**Mus musculus Spats2l (SPATS2-like protein)**

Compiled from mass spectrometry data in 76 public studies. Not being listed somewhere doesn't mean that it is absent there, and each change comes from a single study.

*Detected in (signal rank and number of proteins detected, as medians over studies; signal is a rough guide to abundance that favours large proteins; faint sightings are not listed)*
embryo head — rank 920 of 7400 (1 study)
spinal cord neural stem cells — rank 1400 of 5400 (1 study)
tendon — rank 1100 of 2300 (1 study)
glomeruli — rank 2700 of 9700 (1 study)
primary neurons — rank 2800 of 9200 (1 study)
muscle stem cells — rank 2400 of 6900 (1 study)
colon epithelial cells — rank 2500 of 7300 (2 studies, 2200 to 2800)
Paneth cells (Mus musculus with Salmonella enterica) — rank 2100 of 4600 (1 study)
cortical neurons — rank 2500 of 6600 (2 studies, 2500 to 2600)
Paneth cells — rank 2200 of 4600 (1 study)
gastric epithelial cells — rank 2100 of 4400 (1 study)
sublingual gland — rank 2000 of 3900 (1 study)
Hepa 1-6 cells — rank 3100 of 7800 (1 study)
small intestine — rank 2500 of 5200 (1 study)
embryonic fibroblasts — rank 3000 of 6400 (8 studies, middle half 2400 to 3500)
striatum — rank 3400 of 8300 (2 studies, 3000 to 3900)
podocytes — rank 3400 of 7400 (1 study)
AML12 cells — rank 2600 of 4100 (3 studies, 2300 to 2900)
spermatocytes — rank 3500 of 7000 (1 study)
cardiac outflow tract — rank 3400 of 6200 (1 study)
forebrain excitatory neurons — rank 3000 of 4700 (1 study)
intestinal epithelial cells — rank 3800 of 7300 (1 study)
kidney — rank 4600 of 11000 (1 study)
spinal cord stem cell cultures — rank 3100 of 4900 (1 study)
liver sinusoidal endothelial cells — rank 3600 of 6500 (1 study)
ovary — rank 4000 of 7900 (1 study)
cortical neurons (Mus musculus with West Nile virus) — rank 3200 of 4800 (1 study)
calvarial osteoblasts — rank 3200 of 4800 (1 study)
colon — rank 4600 of 9400 (2 studies, 3900 to 5300)
glomerulus — rank 4100 of 7400 (2 studies, 3500 to 4700)
cerebral cortex — rank 4000 of 7000 (3 studies, 2400 to 4300)
thoracic aorta — rank 4300 of 7900 (1 study)
fibroblasts — rank 4400 of 7900 (1 study)
primary myoblasts — rank 3900 of 6000 (1 study)
brain — rank 4900 of 9400 (3 studies, 3700 to 5200)
dorsal root ganglion — rank 4800 of 8800 (2 studies, 4500 to 5100)
hippocampus — rank 4400 of 7200 (4 studies, 1800 to 4800)
lung fibroblasts — rank 4400 of 7100 (1 study)
lung — rank 5000 of 9100 (3 studies, 4500 to 6200)
liver — rank 4200 of 6500 (3 studies, 3900 to 6100)
spermatogonia — rank 4500 of 7300 (1 study)
stomach — rank 4800 of 7700 (3 studies, 4100 to 5100)
thalamus — rank 5300 of 8800 (1 study)
hippocampal neurons — rank 5200 of 8000 (1 study)
posterior presomitic mesoderm — rank 5300 of 7800 (1 study)
subcutaneous adipose tissue — rank 5700 of 8700 (1 study)
kidney glomerulus — rank 5900 of 8800 (1 study)
testis — rank 5900 of 8600 (1 study)

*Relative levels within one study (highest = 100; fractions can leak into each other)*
kidney 100, brain 99, liver 50
small intestine 100, stomach 57, gonadal adipose tissue 42, brain 39, down to lung 29

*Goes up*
C. rodentium-attached vs non-attached cells, wild-type infection at 6 dpi — EpCAM+ colonic epithelial cells sorted from distal colon of C57BL/6 mice — 1.6× (n=3)
C. rodentium-attached vs non-attached cells, CRM12 infection at 6 dpi — EpCAM+ colonic epithelial cells sorted from distal colon of C57BL/6 mice — 1.4× (n=3)
Lrrc58 siRNA B vs scramble siRNA — primary hepatocytes isolated from mouse liver, cultured — 1.5× (n=5)
CDAHFD vs regular chow — liver of mice — quantified only in CDAHFD (n=6)
CGI-58 ASO vs control ASO, both on CDAHFD — liver of mice fed a choline-deficient, L-amino acid-defined, high-fat diet — 2.1× (n=6)
hepatocyte Tsc1 knockout with RagA GTP vs wild type — livers of adult female mice after 24 h fasting — 1.6× (n=4)
hepatocyte-specific Atg7 knockout vs control — cytoplasmic fraction of livers from 3-month-old C57BL/6 mice — 16×
hepatocyte Atg7 knockout with p62 S351A vs control — cytoplasmic fraction of livers from 3-month-old C57BL/6 mice — 13×

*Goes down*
4 weeks vs 1 week of age — brain of C57BL/6J mice — 2.1× (n=9)
Pex2 knockout vs control — cerebral cortex of 10-day-old mice — 1.5× (n=5)
day 3 vs day 0 of reprogramming, wild-type — mouse embryonic fibroblasts and early iPSC colonies during reprogramming with Yamanaka factors — 2.4× (n=3)
day 3 vs day 0 of reprogramming, CYLD-deficient — mouse embryonic fibroblasts and early iPSC colonies during reprogramming with Yamanaka factors — 1.6× (n=3)
XO vs XX wild type — female 1.8 XX mouse embryonic stem cells — quantified only in XX wild type (n=6)
4 weeks vs 1 week of age — kidney of C57BL/6J mice — 4.4× (n=10)
450 mOsm/l medium vs 350 mOsm/l control, both at 37 °C — quiescent primary lung fibroblasts from mice, grown to confluence in culture — 2× (n=2)
32 °C vs 37 °C, both in 350 mOsm/l medium — quiescent primary lung fibroblasts from mice, grown to confluence in culture — 1.7× (n=2)

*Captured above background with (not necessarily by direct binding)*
BirA*-Roquin-1 pull-down vs BirA* alone — streptavidin pull-downs of BirA*-fusion proximity labeling in mouse embryonic fibroblasts (MEFs) — 15× (n=4)

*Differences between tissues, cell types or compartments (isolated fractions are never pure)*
liver vs brain — Mus musculus — 2× lower (n=2)

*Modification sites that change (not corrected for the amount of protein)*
S159 phosphorylation (Q91WJ7): 450 mOsm/l medium vs 350 mOsm/l control, both at 37 °C — quiescent primary lung fibroblasts from mice, grown to confluence in culture — 1.6× lower (n=2)
T128 phosphorylation (Q91WJ7): TrkC D240A;D242A knock-in vs wild type — cortex of 4-6 week-old mice — 1.4× higher (n=4)